## Fcrl1 Fc receptor-like protein 1, Mus musculus

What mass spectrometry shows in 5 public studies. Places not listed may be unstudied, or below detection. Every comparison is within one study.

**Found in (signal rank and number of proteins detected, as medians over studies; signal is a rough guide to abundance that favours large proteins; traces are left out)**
* splenic red pulp macrophages [rank 2100 of 6400 (1 study)]
* peritoneal macrophages [rank 3400 of 6800 (1 study)]
* spleen B cells [rank 3400 of 5300 (1 study)]
* B cells [rank 4200 of 6800 (2 studies, 3400 to 5000)]

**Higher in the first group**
* primary B cells from mouse lymph nodes, activated in culture | rapamycin vs no rapamycin, both with anti-IgM + anti-CD40 + IL-4 | 1.6x (n=3)

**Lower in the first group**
* primary B cells from mouse lymph nodes, activated in culture | LPS + IL-4 stimulation vs naive | 2.9x (n=3)
* splenic CD23+ B cells from mice, purified and stimulated in vitro | TLR9 ligand added vs none, in wild-type B cells stimulated with anti-IgM and anti-CD40 | 1.9x (n=4)
* splenic CD23+ B cells from mice, purified and stimulated in vitro | TLR9 ligand added vs none, in Rock1 knockout B cells stimulated with anti-IgM and anti-CD40 | 1.6x (n=4)
* B cells purified from lymph nodes of adult C57BL/6 mice | anti-CD40 + IL-4 (40 h) vs naive | 13x (n=3)
* B cells purified from lymph nodes of adult C57BL/6 mice | anti-IgM (40 h) vs naive | 2.3x (n=3)
* B cells purified from lymph nodes of adult C57BL/6 mice | anti-IgM + anti-CD40 (40 h) vs naive | 1.6x (n=3)
* B cells purified from lymph nodes of adult C57BL/6 mice | anti-IgM + anti-CD40 + IL-4 (40 h) vs naive | 14x (n=3)

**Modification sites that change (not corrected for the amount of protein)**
* Y327 phosphotyrosine (Q8R4Y0): mouse NMuMG mammary epithelial cells stably expressing the indicated construct | Fgfr2 lacking exon 18 vs full-length Fgfr2 | quantified only in Fgfr2-dE18 (n=3)